## Macaca mulatta BTD – Biotinidase

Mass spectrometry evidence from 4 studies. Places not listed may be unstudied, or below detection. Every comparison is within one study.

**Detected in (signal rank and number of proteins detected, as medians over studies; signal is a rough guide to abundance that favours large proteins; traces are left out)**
seminal plasma; #160 of 1600 (1 study)
cerebrospinal fluid; #190 of 750 (1 study)
adrenal gland; #1900 of 7100 (1 study)
duodenum; #2400 of 5900 (1 study)
liver; #2800 of 4900 (1 study)
stomach; #4600 of 6600 (1 study)

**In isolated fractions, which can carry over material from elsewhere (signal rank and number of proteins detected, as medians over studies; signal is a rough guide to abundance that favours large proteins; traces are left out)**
amniotic fluid, depleted of abundant proteins; #220 of 1300 (1 study)

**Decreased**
gestation day 110 vs day 85 [albumin-depleted amniotic fluid from pregnant rhesus macaques]: 1.3× (n=7)
gestation day 135 vs day 85 [albumin-depleted amniotic fluid from pregnant rhesus macaques]: 1.5× (n=7)